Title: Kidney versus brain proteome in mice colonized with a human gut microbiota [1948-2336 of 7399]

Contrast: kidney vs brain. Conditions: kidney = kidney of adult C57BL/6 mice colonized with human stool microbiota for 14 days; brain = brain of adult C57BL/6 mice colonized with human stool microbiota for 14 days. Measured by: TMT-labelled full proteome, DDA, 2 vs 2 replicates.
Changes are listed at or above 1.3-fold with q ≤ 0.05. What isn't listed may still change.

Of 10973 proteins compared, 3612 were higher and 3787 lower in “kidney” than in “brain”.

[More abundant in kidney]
  Col4a2 Collagen alpha-2(IV) chain [P08122] [2.6x]
  Epb41l5 Band 4.1-like protein 5 [Q8BGS1] [2.6x]
  Gstt1 Glutathione S-transferase theta-1 [Q64471] [2.6x]
  Mpc1 Mitochondrial pyruvate carrier 1 [P63030] [2.6x]
  Ifi211 Interferon-activable protein 211 [P0DOV1] [2.6x]
  L3hypdh Trans-L-3-hydroxyproline dehydratase [Q9CXA2] [2.6x]
  Mpc2 Mitochondrial pyruvate carrier 2 [Q9D023] [2.6x]
  Sntb2 Beta-2-syntrophin [Q61235] [2.6x]
  Tgfbi Transforming growth factor-beta-induced protein ig-h3 [P82198] [2.6x]
  Gimap5 GTPase IMAP family member 5 [Q8BWF2] [2.6x]
  Manba Beta-mannosidase [Q8K2I4] [2.6x]
  Vwa2 von Willebrand factor A domain-containing protein 2 [Q70UZ7] [2.6x]
  Hsd3b3 3 beta-hydroxysteroid dehydrogenase/Delta 5-->4-isomerase type 3 [P26150] [2.6x]
  Ccdc90b Coiled-coil domain-containing protein 90B, mitochondrial [Q8C3X2] [2.6x]
  Pttg1ip Pituitary tumor-transforming gene 1 protein-interacting protein [Q8R143] [2.6x]
  Prodh Proline dehydrogenase 1, mitochondrial [Q9WU79] [2.6x]
  Isg15 Ubiquitin-like protein ISG15 [Q64339] [2.6x]
  Pwwp2a PWWP domain-containing protein 2A [Q69Z61] [2.6x]
  Mcee Methylmalonyl-CoA epimerase, mitochondrial [Q9D1I5] [2.6x]
  Slc25a13 Electrogenic aspartate/glutamate antiporter SLC25A13, mitochondrial [Q9QXX4] [2.6x]
  Cyb5a Cytochrome b5 [P56395] [2.6x]
  Zfp777 Zinc finger protein 777 [B9EKF4] [2.6x]
  Eci1 Enoyl-CoA delta isomerase 1, mitochondrial [P42125] [2.6x]
  Aldh16a1 Aldehyde dehydrogenase family 16 member A1 [Q571I9] [2.6x]
  Pex7 Peroxisomal targeting signal 2 receptor [P97865] [2.6x]
  Fcgrt IgG receptor FcRn large subunit p51 [Q61559] [2.6x]
  Efemp1 EGF-containing fibulin-like extracellular matrix protein 1 [Q8BPB5] [2.6x]
  Ugdh UDP-glucose 6-dehydrogenase [O70475] [2.6x]
  Slc35d1 Nucleotide sugar transporter SLC35D1 [A2AKQ0] [2.6x]
  Eng Endoglin [Q63961] [2.6x]
  Pgap6 Post-GPI attachment to proteins factor 6 [Q9ESN3] [2.6x]
  Tbc1d1 TBC1 domain family member 1 [Q60949] [2.6x]
  C8a Complement component C8 alpha chain [Q8K182] [2.6x]
  Il13ra1 Interleukin-13 receptor subunit alpha-1 [O09030] [2.6x]
  Aldh3b2 Aldehyde dehydrogenase family 3 member B2 [E9Q3E1] [2.6x]
  Sgpp1 Sphingosine-1-phosphate phosphatase 1 [Q9JI99] [2.6x]
  Tpcn2 Two pore channel protein 2 [Q8BWC0] [2.6x]
  Stard5 StAR-related lipid transfer protein 5 [Q9EPQ7] [2.6x]
  Rab3ip Rab-3A-interacting protein [Q68EF0] [2.6x]
  Rnaset2a Ribonuclease T2-A [C0HKG5] [2.6x]
  Nox4 NADPH oxidase 4 [Q9JHI8] [2.6x]
  Pepd Xaa-Pro dipeptidase [Q11136] [2.6x]
  Fdx1 Adrenodoxin, mitochondrial [P46656] [2.6x]
  Acss2 Acetyl-coenzyme A synthetase, cytoplasmic [Q9QXG4] [2.6x]
  Hbb-y Hemoglobin subunit epsilon-Y2 [P02104] [2.6x]
  Oxct1 Succinyl-CoA:3-ketoacid coenzyme A transferase 1, mitochondrial [Q9D0K2] [2.5x]
  Btd Biotinidase [Q8CIF4] [2.5x]
  St3gal6 Type 2 lactosamine alpha-2,3-sialyltransferase [Q8VIB3] [2.5x]
  Gimap1 GTPase IMAP family member 1 [P70224] [2.5x]
  Card10 Caspase recruitment domain-containing protein 10 [P58660] [2.5x]
  Malt1 Mucosa-associated lymphoid tissue lymphoma translocation protein 1 homolog [Q2TBA3] [2.5x]
  Fkbp5 Peptidyl-prolyl cis-trans isomerase FKBP5 [Q64378] [2.5x]
  Klk1 Kallikrein-1 [P15947] [2.5x]
  Plod2 Procollagen-lysine,2-oxoglutarate 5-dioxygenase 2 [Q9R0B9] [2.5x]
  Hadha Trifunctional enzyme subunit alpha, mitochondrial [Q8BMS1] [2.5x]
  Mafk Transcription factor MafK [Q61827] [2.5x]
  Scnn1g Epithelial sodium channel subunit gamma [Q9WU39] [2.5x]
  Mavs Mitochondrial antiviral-signaling protein [Q8VCF0] [2.5x]
  Sgms1 Phosphatidylcholine:ceramide cholinephosphotransferase 1 [Q8VCQ6] [2.5x]
  Lpin3 Phosphatidate phosphatase LPIN3 [Q99PI4] [2.5x]
  Col6a5 Collagen alpha-5(VI) chain [A6H584] [2.5x]
  Clcnka Chloride channel protein ClC-Ka [Q9WUB7] [2.5x]
  B3gat2 Galactosylgalactosylxylosylprotein 3-beta-glucuronosyltransferase 2 [P59270] [2.5x]
  Serpina1f Alpha-1-antitrypsin 1-6 [Q9DCQ7] [2.5x]
  Cdkl1 Cyclin-dependent kinase-like 1 [Q8CEQ0] [2.5x]
  Pglyrp2 N-acetylmuramoyl-L-alanine amidase [Q8VCS0] [2.5x]
  Uqcc5 Ubiquinol-cytochrome c reductase complex assembly factor 5 [Q8C1Q6] [2.5x]
  Piezo1 Piezo-type mechanosensitive ion channel component 1 [E2JF22] [2.5x]
  Triobp TRIO and F-actin-binding protein [Q99KW3] [2.5x]
  Ces1a Carboxylic ester hydrolase [E9PYP1] [2.5x]
  Rnf181 E3 ubiquitin-protein ligase RNF181 [Q9CY62] [2.5x]
  Llgl2 LLGL scribble cell polarity complex component 2 [Q3TJ91] [2.5x]
  Misp Mitotic interactor and substrate of PLK1 [Q9D279] [2.5x]
  Top1mt DNA topoisomerase I, mitochondrial [Q8R4U6] [2.5x]
  Gclc Glutamate--cysteine ligase catalytic subunit [P97494] [2.5x]
  Grtp1 Growth hormone-regulated TBC protein 1 [Q9D3N8] [2.5x]
  Lpl Lipoprotein lipase [P11152] [2.5x]
  Sdhaf1 Succinate dehydrogenase assembly factor 1, mitochondrial [Q3U276] [2.5x]
  Ighv6-3 Immunoglobulin heavy variable 6-3 [A0A075B5T2] [2.5x]
  Kcnj16 Inward rectifier potassium channel 16 [Q9Z307] [2.5x]
  Retsat All-trans-retinol 13,14-reductase [Q64FW2] [2.5x]
  Cldn8 Claudin-8 [Q9Z260] [2.5x]
  Rem1 GTP-binding protein REM 1 [O35929] [2.5x]
  Arhgef16 Rho guanine nucleotide exchange factor 16 [Q3U5C8] [2.5x]
  Cp Ceruloplasmin [Q61147] [2.5x]
  Cdkn1c Cyclin-dependent kinase inhibitor 1C [P49919] [2.5x]
  Taf7 Transcription initiation factor TFIID subunit 7 [Q9R1C0] [2.5x]
  Cdcp1 CUB domain-containing protein 1 [Q5U462] [2.5x]
  Slc25a20 Mitochondrial carnitine/acylcarnitine carrier protein [Q9Z2Z6] [2.5x]
  Haao 3-hydroxyanthranilate 3,4-dioxygenase [Q78JT3] [2.5x]
  Ttc38 Tetratricopeptide repeat protein 38 [A3KMP2] [2.5x]
  Tmem102 Transmembrane protein 102 [Q3UPR7] [2.5x]
  Zmpste24 CAAX prenyl protease 1 homolog [Q80W54] [2.5x]
  Egf Pro-epidermal growth factor [P01132] [2.5x]
  Pacc1 Proton-activated chloride channel [Q9D771] [2.5x]
  Gpx6 Glutathione peroxidase 6 [Q91WR8] [2.5x]
  Snx29 Sorting nexin-29 [Q9D3S3] [2.5x]
  Asah2 Neutral ceramidase [Q9JHE3] [2.5x]
  Rnpepl1 Aminopeptidase RNPEPL1 [G5E872] [2.5x]
  Hspa9 Stress-70 protein, mitochondrial [P38647] [2.5x]
  Gmfg Glia maturation factor gamma [Q9ERL7] [2.5x]
  Sdha Succinate dehydrogenase [ubiquinone] flavoprotein subunit, mitochondrial [Q8K2B3] [2.5x]
  Clic4 Chloride intracellular channel protein 4 [Q9QYB1] [2.5x]
  Slc35b3 Adenosine 3'-phospho 5'-phosphosulfate transporter 2 [Q922Q5] [2.5x]
  Frem2 FRAS1-related extracellular matrix protein 2 [Q6NVD0] [2.5x]
  Etv6 Transcription factor ETV6 [P97360] [2.5x]
  Mlycd Malonyl-CoA decarboxylase, mitochondrial [Q99J39] [2.5x]
  Mndal Myeloid cell nuclear differentiation antigen-like protein [D0QMC3] [2.5x]
  Vdr Vitamin D3 receptor [P48281] [2.5x]
  Tmem135 Transmembrane protein 135 [Q9CYV5] [2.5x]
  Txn Thioredoxin [P10639] [2.5x]
  Cblc E3 ubiquitin-protein ligase CBL-C [Q80XL1] [2.5x]
  Mlkl Mixed lineage kinase domain-like protein [Q9D2Y4] [2.5x]
  Pxk PX domain-containing protein kinase-like protein [Q8BX57] [2.5x]
  Ghdc GH3 domain-containing protein [Q99J23] [2.5x]
  Micu2 Calcium uptake protein 2, mitochondrial [Q8CD10] [2.5x]
  Scarf2 Scavenger receptor class F member 2 [P59222] [2.5x]
  Mov10 Putative helicase MOV-10 [P23249] [2.5x]
  Cavin1 Caveolae-associated protein 1 [O54724] [2.5x]
  Cdk5rap1 Mitochondrial tRNA methylthiotransferase CDK5RAP1 [Q8BTW8] [2.5x]
  Rbms2 RNA-binding motif, single-stranded-interacting protein 2 [Q8VC70] [2.5x]
  Nme2 Nucleoside diphosphate kinase B [Q01768] [2.5x]
  Epb42 Protein 4.2 [P49222] [2.5x]
  Dnajc1 DnaJ homolog subfamily C member 1 [Q61712] [2.5x]
  Rhbdf2 Inactive rhomboid protein 2 [Q80WQ6] [2.5x]
  Snx8 Sorting nexin-8 [Q8CFD4] [2.5x]
  Smim26 Gene model 561, (NCBI) [Q3V460] [2.5x]
  Hmgb2 High mobility group protein B2 [P30681] [2.5x]
  Rpl27a Large ribosomal subunit protein uL15 [P14115] [2.5x]
  Lrrfip1 Leucine-rich repeat flightless-interacting protein 1 [Q3UZ39] [2.5x]
  Tns2 Tensin-2 [Q8CGB6] [2.4x]
  C8g Complement component C8 gamma chain [Q8VCG4] [2.4x]
  Lims1 LIM and senescent cell antigen-like-containing domain protein 1 [Q99JW4] [2.4x]
  Coq9 Ubiquinone biosynthesis protein COQ9, mitochondrial [Q8K1Z0] [2.4x]
  Pkd2 Polycystin-2 [O35245] [2.4x]
  Rps27l Small ribosomal subunit protein eS27-like [Q6ZWY3] [2.4x]
  Clec3b Tetranectin [P43025] [2.4x]
  Lrg1 Leucine-rich HEV glycoprotein [Q91XL1] [2.4x]
  Zfp36l2 mRNA decay activator protein ZFP36L2 [P23949] [2.4x]
  As3mt Arsenite methyltransferase [Q91WU5] [2.4x]
  Wwtr1 WW domain-containing transcription regulator protein 1 [Q9EPK5] [2.4x]
  Abhd11 sn-1-specific diacylglycerol lipase ABHD11 [Q8K4F5] [2.4x]
  Rassf6 Ras association domain-containing protein 6 [Q80UQ2] [2.4x]
  Gfm2 Ribosome-releasing factor 2, mitochondrial [Q8R2Q4] [2.4x]
  Hnf4a Hepatocyte nuclear factor 4-alpha [P49698] [2.4x]
  S100a4 Protein S100-A4 [P07091] [2.4x]
  Lrrk2 Leucine-rich repeat serine/threonine-protein kinase 2 [Q5S006] [2.4x]
  Rassf8 Ras association domain-containing protein 8 [Q8CJ96] [2.4x]
  Uaca Uveal autoantigen with coiled-coil domains and ankyrin repeats [Q8CGB3] [2.4x]
  Mogat2 2-acylglycerol O-acyltransferase 2 [Q80W94] [2.4x]
  Mapk14 Mitogen-activated protein kinase 14 [P47811] [2.4x]
  Ivns1abp Influenza virus NS1A-binding protein homolog [Q920Q8] [2.4x]
  Rsu1 Ras suppressor protein 1 [Q01730] [2.4x]
  Tmem168 Transmembrane protein 168 [Q91VX9] [2.4x]
  Tnfsf10 Tumor necrosis factor ligand superfamily member 10 [P50592] [2.4x]
  Zbtb7b Zinc finger and BTB domain-containing protein 7B [Q64321] [2.4x]
  Afg1l AFG1-like ATPase [Q3V384] [2.4x]
  Mapkapk2 MAP kinase-activated protein kinase 2 [P49138] [2.4x]
  Ahsp Alpha-hemoglobin-stabilizing protein [Q9CY02] [2.4x]
  Sptlc1 Serine palmitoyltransferase 1 [O35704] [2.4x]
  F11 Coagulation factor XI [Q91Y47] [2.4x]
  Yap1 Transcriptional coactivator YAP1 [P46938] [2.4x]
  Cbs Cystathionine beta-synthase [Q91WT9] [2.4x]
  Pex12 Peroxisome assembly protein 12 [Q8VC48] [2.4x]
  Dnajc13 DnaJ heat shock protein family (Hsp40) member C13 [D4AFX7] [2.4x]
  Dxo Decapping and exoribonuclease protein [O70348] [2.4x]
  Fah Fumarylacetoacetase [P35505] [2.4x]
  Sardh Sarcosine dehydrogenase, mitochondrial [Q99LB7] [2.4x]
  Acadsb Short/branched chain specific acyl-CoA dehydrogenase, mitochondrial [Q9DBL1] [2.4x]
  Akna Microtubule organization protein AKNA [Q80VW7] [2.4x]
  Iyd Iodotyrosine deiodinase 1 [Q9DCX8] [2.4x]
  Tmod3 Tropomodulin-3 [Q9JHJ0] [2.4x]
  Rai14 Ankycorbin [Q9EP71] [2.4x]
  Papss2 Bifunctional 3'-phosphoadenosine 5'-phosphosulfate synthase 2 [O88428] [2.4x]
  Sirt4 NAD-dependent protein lipoamidase sirtuin-4, mitochondrial [Q8R216] [2.4x]
  Serpinb6b NK13 [O08804] [2.4x]
  Hbb-b2 Hemoglobin subunit beta-2 [P02089] [2.4x]
  Ct55 Cancer/testis antigen 55 [Q14BQ3] [2.4x]
  Fkbp9 Peptidyl-prolyl cis-trans isomerase FKBP9 [Q9Z247] [2.4x]
  Sppl2a Signal peptide peptidase-like 2A [Q9JJF9] [2.4x]
  Bckdk Branched-chain alpha-ketoacid dehydrogenase kinase [O55028] [2.4x]
  Fhl1 Four and a half LIM domains protein 1 [P97447] [2.4x]
  Serpina3n Serine protease inhibitor A3N [Q91WP6] [2.4x]
  Ighv14-2 Immunoglobulin heavy variable 14-2 [A0A075B5R7] [2.4x]
  Fhod1 FH1/FH2 domain-containing protein 1 [Q6P9Q4] [2.4x]
  Anxa9 Annexin A9 [Q9JHQ0] [2.4x]
  COA4 Cytochrome c oxidase assembly factor 4 homolog, mitochondrial [Q8BT51] [2.4x]
  Idnk Probable gluconokinase [Q8R0J8] [2.4x]
  Bcl2l14 Apoptosis facilitator Bcl-2-like protein 14 [Q9CPT0] [2.4x]
  H2-Q8 H-2 class I histocompatibility antigen, Q8 alpha chain [P14430] [2.4x]
  Sumf1 Formylglycine-generating enzyme [Q8R0F3] [2.4x]
  Folh1 Glutamate carboxypeptidase 2 [O35409] [2.4x]
  Bcam Basal cell adhesion molecule [Q9R069] [2.4x]
  Lman2 Vesicular integral-membrane protein VIP36 [Q9DBH5] [2.4x]
  Ptgr2 Prostaglandin reductase 2 [Q8VDQ1] [2.4x]

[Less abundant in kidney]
  Ak1 Adenylate kinase isoenzyme 1 [Q9R0Y5] [3.6x]
  Cnnm1 Metal transporter CNNM1 [Q0GA42] [3.6x]
  Cep170 Centrosomal protein of 170 kDa [Q6A065] [3.6x]
  Iqcb1 IQ calmodulin-binding motif-containing protein 1 [Q8BP00] [3.6x]
  Tmsb4x Thymosin beta-4 [P20065] [3.6x]
  Tenm4 Teneurin-4 [Q3UHK6] [3.6x]
  C1qa Complement C1q subcomponent subunit A [P98086] [3.6x]
  Adcy8 Adenylate cyclase type 8 [P97490] [3.6x]
  Sfxn3 Sideroflexin-3 [Q91V61] [3.6x]
  Dock10 Dedicator of cytokinesis protein 10 [Q8BZN6] [3.6x]
  Fabp5 Fatty acid-binding protein 5 [Q05816] [3.6x]
  Gpc5 Glypican-5 [Q8CAL5] [3.6x]
  Zc2hc1a Zinc finger C2HC domain-containing protein 1A [Q8BJH1] [3.6x]
  Cfap418 Cilia- and flagella-associated protein 418 [Q3UJP5] [3.6x]
  Dgkh Diacylglycerol kinase eta [D3YXJ0] [3.6x]
  Plxna1 Plexin-A1 [P70206] [3.6x]
  Ache Acetylcholinesterase [P21836] [3.6x]
  Unc13c Protein unc-13 homolog C [Q8K0T7] [3.6x]
  Kcna1 Potassium voltage-gated channel subfamily A member 1 [P16388] [3.6x]
  Larp6 La-related protein 6 [Q8BN59] [3.6x]
  Hk1 Hexokinase-1 [P17710] [3.6x]
  Diras1 GTP-binding protein Di-Ras1 [Q91Z61] [3.6x]
  Fgf12 Fibroblast growth factor 12 [P61329] [3.6x]
  Mapt Microtubule-associated protein tau [P10637] [3.6x]
  Brinp2 BMP/retinoic acid-inducible neural-specific protein 2 [Q6DFY8] [3.6x]
  Cpt1c Palmitoyl thioesterase CPT1C [Q8BGD5] [3.6x]
  Lrrc7 Leucine-rich repeat-containing protein 7 [Q80TE7] [3.6x]
  Baiap2 BAR/IMD domain-containing adapter protein 2 [Q8BKX1] [3.6x]
  Card6 Caspase recruitment domain family, member 6 [E9PWH2] [3.6x]
  Pllp Plasmolipin [Q9DCU2] [3.6x]
  Exosc4 Exosome complex component RRP41 [Q921I9] [3.6x]
  Fkbp1a Peptidyl-prolyl cis-trans isomerase FKBP1A [P26883] [3.6x]
  Ppme1 Protein phosphatase methylesterase 1 [Q8BVQ5] [3.6x]
  Trim45 E3 ubiquitin-protein ligase TRIM45 [Q6PFY8] [3.6x]
  Ttl Tubulin--tyrosine ligase [P38585] [3.6x]
  Pcdhgc5 Pcdhgc5 protein [Q91XW9] [3.5x]
  Ralgps1 Ras-specific guanine nucleotide-releasing factor RalGPS1 [A2AR50] [3.5x]
  Sphkap A-kinase anchor protein SPHKAP [Q6NSW3] [3.5x]
  Dip2b Disco-interacting protein 2 homolog B [Q3UH60] [3.5x]
  Brsk2 Serine/threonine-protein kinase BRSK2 [Q69Z98] [3.5x]
  Rin1 Ras and Rab interactor 1 [Q921Q7] [3.5x]
  Shisa7 Protein shisa-7 [Q8C3Q5] [3.5x]
  Kcnc1 Voltage-gated potassium channel KCNC1 [P15388] [3.5x]
  Capn10 Calpain-10 [Q9ESK3] [3.5x]
  Csmd3 CUB and sushi domain-containing protein 3 [Q80T79] [3.5x]
  Nt5m 5'(3')-deoxyribonucleotidase, mitochondrial [Q8VCE6] [3.5x]
  Mff Mitochondrial fission factor [Q6PCP5] [3.5x]
  Mapk11 Mitogen-activated protein kinase 11 [Q9WUI1] [3.5x]
  Arhgap26 Rho GTPase-activating protein 26 [Q6ZQ82] [3.5x]
  Gsk3b Glycogen synthase kinase-3 beta [Q9WV60] [3.5x]
  Katnb1 Katanin p80 WD40 repeat-containing subunit B1 [Q8BG40] [3.5x]
  Gng10 Guanine nucleotide-binding protein G(I)/G(S)/G(O) subunit gamma-10 [Q9CXP8] [3.5x]
  P4htm Transmembrane prolyl 4-hydroxylase [Q8BG58] [3.5x]
  Tnfaip8l3 Tumor necrosis factor alpha-induced protein 8-like protein 3 [Q3TBL6] [3.5x]
  Fyn Tyrosine-protein kinase Fyn [P39688] [3.5x]
  Nectin1 Nectin-1 [Q9JKF6] [3.5x]
  Scn8a Sodium channel protein type 8 subunit alpha [Q9WTU3] [3.5x]
  Ryr2 Ryanodine receptor 2 [E9Q401] [3.5x]
  Slit1 Slit homolog 1 protein [Q80TR4] [3.5x]
  Slc29a2 Equilibrative nucleoside transporter 2 [Q61672] [3.5x]
  Kcnk10 Potassium channel subfamily K member 10 [Q8BUW1] [3.5x]
  Gdap1l1 Ganglioside-induced differentiation-associated protein 1-like 1 [Q8VE33] [3.5x]
  Wnk2 Serine/threonine-protein kinase WNK2 [Q3UH66] [3.5x]
  Katnal1 Katanin p60 ATPase-containing subunit A-like 1 [Q8K0T4] [3.5x]
  Nova2 RNA-binding protein Nova-2 [A0A1W2P872] [3.5x]
  Rgs14 Regulator of G-protein signaling 14 [P97492] [3.5x]
  Cyfip2 Cytoplasmic FMR1-interacting protein 2 [Q5SQX6] [3.5x]
  Ttll1 Polyglutamylase complex subunit TTLL1 [Q91V51] [3.5x]
  Rab33a Ras-related protein Rab-33A [P97950] [3.5x]
  Wdr17 WD repeat domain 17 [E9Q271] [3.5x]
  Slc35d3 Solute carrier family 35 member D3 [Q8BGF8] [3.5x]
  Yjefn3 YjeF N-terminal domain-containing protein 3 [F6W8I0] [3.5x]
  Slc20a1 Sodium-dependent phosphate transporter 1 [Q61609] [3.5x]
  Tuba4a Tubulin alpha-4A chain [P68368] [3.5x]
  Rgs12 Regulator of G-protein signaling 12 [Q8CGE9] [3.5x]
  Lrtm2 Leucine-rich repeat and transmembrane domain-containing protein 2 [Q8BGX3] [3.5x]
  Kcnj3 G protein-activated inward rectifier potassium channel 1 [P63250] [3.5x]
  Rab11fip2 Rab11 family-interacting protein 2 [G3XA57] [3.5x]
  Abcb9 ABC-type oligopeptide transporter ABCB9 [Q9JJ59] [3.5x]
  Nf1 Neurofibromin [Q04690] [3.5x]
  Rem2 GTP-binding protein REM 2 [Q8VEL9] [3.5x]
  Stxbp5 Syntaxin-binding protein 5 [Q8K400] [3.5x]
  Ica1l Islet cell autoantigen 1-like protein [Q3TY65] [3.5x]
  Igsf9b Protein turtle homolog B [E9PZ19] [3.5x]
  Stambpl1 AMSH-like protease [Q76N33] [3.5x]
  Slc25a53 Solute carrier family 25, member 53 [A2AF28] [3.5x]
  Cabp1 Calcium-binding protein 1 [Q9JLK7] [3.5x]
  Slc2a1 Solute carrier family 2, facilitated glucose transporter member 1 [P17809] [3.5x]
  Igsf1 Immunoglobulin superfamily member 1 [Q7TQA1] [3.5x]
  Psd2 PH and SEC7 domain-containing protein 2 [Q6P1I6] [3.4x]
  Hebp2 Heme-binding protein 2 [Q9WU63] [3.4x]
  Scamp1 Secretory carrier-associated membrane protein 1 [Q8K021] [3.4x]
  Shfl Shiftless antiviral inhibitor of ribosomal frameshifting protein homolog [Q8CAK3] [3.4x]
  Ube2e2 Ubiquitin-conjugating enzyme E2 E2 [Q91W82] [3.4x]
  Cdh15 Cadherin-15 [P33146] [3.4x]
  Elfn2 Protein phosphatase 1 regulatory subunit 29 [Q68FM6] [3.4x]
  Frmpd1 FERM and PDZ domain-containing protein 1 [A2AKB4] [3.4x]
  Ap2m1 AP-2 complex subunit mu [P84091] [3.4x]
  Q8K207 Uncharacterized protein C1orf21 homolog [3.4x]
  Gpc1 Glypican-1 [Q9QZF2] [3.4x]
  Rhog Rho-related GTP-binding protein RhoG [P84096] [3.4x]
  Kit Mast/stem cell growth factor receptor Kit [P05532] [3.4x]
  Tfec Transcription factor EC [Q9WTW4] [3.4x]
  Ap3s2 AP-3 complex subunit sigma-2 [Q8BSZ2] [3.4x]
  Cdh9 Cadherin-9 [P70407] [3.4x]
  Dynll2 Dynein light chain 2, cytoplasmic [Q9D0M5] [3.4x]
  Pcmt1 Protein-L-isoaspartate(D-aspartate) O-methyltransferase [P23506] [3.4x]
  Panx1 Pannexin-1 [Q9JIP4] [3.4x]
  Pcp2 Purkinje cell protein 2 [P12660] [3.4x]
  Tmem59l Transmembrane protein 59-like [Q7TNI2] [3.4x]
  Shisa6 Protein shisa-6 [Q3UH99] [3.4x]
  Sez6l2 Seizure 6-like protein 2 [Q4V9Z5] [3.4x]
  Cacna1c Voltage-dependent L-type calcium channel subunit alpha-1C [Q01815] [3.4x]
  Grm8 Metabotropic glutamate receptor 8 [P47743] [3.4x]
  Cdkl5 Cyclin-dependent kinase-like 5 [Q3UTQ8] [3.4x]
  Plxna2 Plexin-A2 [P70207] [3.4x]
  Ubxn6 UBX domain-containing protein 6 [Q99PL6] [3.4x]
  Ogfrl1 Opioid growth factor receptor-like protein 1 [Q8VE52] [3.4x]
  Asns Asparagine synthetase [glutamine-hydrolyzing] [Q61024] [3.4x]
  Clip2 CAP-Gly domain-containing linker protein 2 [Q9Z0H8] [3.4x]
  Cds2 Phosphatidate cytidylyltransferase 2 [Q99L43] [3.4x]
  Il1rapl1 Interleukin-1 receptor accessory protein-like 1 [P59823] [3.4x]
  Cdh19 Cadherin 19, type 2 [E9Q3A7] [3.4x]
  Rtn4 Reticulon-4 [Q99P72] [3.4x]
  Mef2c Myocyte-specific enhancer factor 2C [Q8CFN5] [3.4x]
  Pld3 5'-3' exonuclease PLD3 [O35405] [3.4x]
  Nat8l N-acetylaspartate synthetase [Q3UGX3] [3.3x]
  Cep170b Centrosomal protein of 170 kDa protein B [Q80U49] [3.3x]
  Epn2 Epsin-2 [Q8CHU3] [3.3x]
  Ccdc88a Girdin [Q5SNZ0] [3.3x]
  Dnajb5 DnaJ homolog subfamily B member 5 [O89114] [3.3x]
  Mfsd6 Major facilitator superfamily domain-containing protein 6 [Q8CBH5] [3.3x]
  Tmem47 Transmembrane protein 47 [Q9JJG6] [3.3x]
  Gba2 Non-lysosomal glucosylceramidase [Q69ZF3] [3.3x]
  Clip3 CAP-Gly domain-containing linker protein 3 [B9EHT4] [3.3x]
  Nckipsd NCK-interacting protein with SH3 domain [Q9ESJ4] [3.3x]
  Spata2l Spermatogenesis-associated protein 2-like protein [Q8BNN1] [3.3x]
  Ddx25 ATP-dependent RNA helicase DDX25 [Q9QY15] [3.3x]
  Tmem200a Transmembrane protein 200A [Q8C817] [3.3x]
  Pak5 Serine/threonine-protein kinase PAK 5 [Q8C015] [3.3x]
  Kcnc4 Voltage-gated potassium channel KCNC4 [Q8R1C0] [3.3x]
  Eri3 ERI1 exoribonuclease 3 [Q8C460] [3.3x]
  Pcdhga12 Protocadherin gamma A12 [Q91XY7] [3.3x]
  Cd99l2 CD99 antigen-like protein 2 [Q8BIF0] [3.3x]
  Synpo Synaptopodin [Q8CC35] [3.3x]
  Sh3gl1 Endophilin-A2 [Q62419] [3.3x]
  Itsn1 Intersectin-1 [Q9Z0R4] [3.3x]
  Znf385a Zinc finger protein 385A [Q8VD12] [3.3x]
  Olfm2 Noelin-2 [Q8BM13] [3.3x]
  Cyp46a1 Cholesterol 24-hydroxylase [Q9WVK8] [3.3x]
  Rasgrp2 RAS guanyl-releasing protein 2 [Q9QUG9] [3.3x]
  Ppp2r5b Serine/threonine-protein phosphatase 2A 56 kDa regulatory subunit beta isoform [Q6PD28] [3.3x]
  Atp1b3 Sodium/potassium-transporting ATPase subunit beta-3 [P97370] [3.3x]
  Arhgef4 Rho guanine nucleotide exchange factor 4 [Q7TNR9] [3.3x]
  Ehbp1 EH domain-binding protein 1 [Q69ZW3] [3.3x]
  Serpine2 Glia-derived nexin [Q07235] [3.3x]
  Rims2 Regulating synaptic membrane exocytosis protein 2 [Q9EQZ7] [3.3x]
  Cacna1e Voltage-dependent R-type calcium channel subunit alpha-1E [Q61290] [3.3x]
  Edil3 EGF-like repeat and discoidin I-like domain-containing protein 3 [O35474] [3.3x]
  Shank3 SH3 and multiple ankyrin repeat domains protein 3 [Q4ACU6] [3.3x]
  Kcnj10 ATP-sensitive inward rectifier potassium channel 10 [Q9JM63] [3.3x]
  P2ry12 P2Y purinoceptor 12 [Q9CPV9] [3.3x]
  Cyth2 Cytohesin-2 [P63034] [3.3x]
  Atat1 Alpha-tubulin N-acetyltransferase 1 [Q8K341] [3.3x]
  Gfod1 Glucose-fructose oxidoreductase domain-containing protein 1 [Q3UHD2] [3.3x]
  Nos1 Nitric oxide synthase 1 [Q9Z0J4] [3.3x]
  Ercc6l2 DNA excision repair protein ERCC-6-like 2 [Q9JIM3] [3.3x]
  Lrrc57 Leucine-rich repeat-containing protein 57 [Q9D1G5] [3.3x]
  Inpp5a Inositol polyphosphate-5-phosphatase A [Q7TNC9] [3.3x]
  Cntnap4 Contactin-associated protein-like 4 [Q99P47] [3.3x]
  Lrp11 Low-density lipoprotein receptor-related protein 11 [Q8CB67] [3.3x]
  Zwint Outer kinetochore KNL1 complex subunit ZWINT [Q9CQU5] [3.3x]
  Rab39b Ras-related protein Rab-39B [Q8BHC1] [3.3x]
  Grk2 Beta-adrenergic receptor kinase 1 [Q99MK8] [3.3x]
  Avil Advillin [O88398] [3.3x]
  Pcyox1l Prenylcysteine oxidase 1-like [Q8C7K6] [3.3x]
  Mras Ras-related protein M-Ras [O08989] [3.3x]
  Sncg Gamma-synuclein [Q9Z0F7] [3.3x]
  Zdhhc2 Palmitoyltransferase ZDHHC2 [P59267] [3.3x]
  Cables2 CDK5 and ABL1 enzyme substrate 2 [Q8K3M5] [3.3x]
  Pdyn Proenkephalin-B [O35417] [3.2x]
  Mmp17 Matrix metalloproteinase-17 [Q9R0S3] [3.2x]
  Pcsk1 Neuroendocrine convertase 1 [P63239] [3.2x]
  Trim2 Tripartite motif-containing protein 2 [Q9ESN6] [3.2x]
  Cdh20 Cadherin-20 [Q9Z0M3] [3.2x]
  Slc22a17 Solute carrier family 22 member 17 [Q9D9E0] [3.2x]
  Elapor1 Endosome/lysosome-associated apoptosis and autophagy regulator 1 [A2AFS3] [3.2x]
  Smad9 Mothers against decapentaplegic homolog 9 [Q9JIW5] [3.2x]
  Pitpnc1 Cytoplasmic phosphatidylinositol transfer protein 1 [Q8K4R4] [3.2x]
  Sorcs3 VPS10 domain-containing receptor SorCS3 [Q8VI51] [3.2x]
  Cd200 OX-2 membrane glycoprotein [O54901] [3.2x]
  Adss1 Adenylosuccinate synthetase isozyme 1 [P28650] [3.2x]
  Srgap2 SLIT-ROBO Rho GTPase-activating protein 2 [Q91Z67] [3.2x]
  Mrgbp MRG/MORF4L-binding protein [Q9DAT2] [3.2x]